**TGGT1_226500 (Uncharacterized protein), Toxoplasma gondii**

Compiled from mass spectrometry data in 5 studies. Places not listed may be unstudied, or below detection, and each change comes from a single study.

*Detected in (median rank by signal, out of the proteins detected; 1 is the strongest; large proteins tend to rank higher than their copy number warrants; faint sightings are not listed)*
* tachyzoites	#1200 of 4400 (3 studies, 1100 to 2700)
* cultured cells	#1800 of 2600 (1 study)

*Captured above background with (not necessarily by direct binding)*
* SDHB-HA pull-down vs QCR2-HA pull-down [anti-HA immunoprecipitations from Toxoplasma gondii tachyzoites]: 18x (n=4)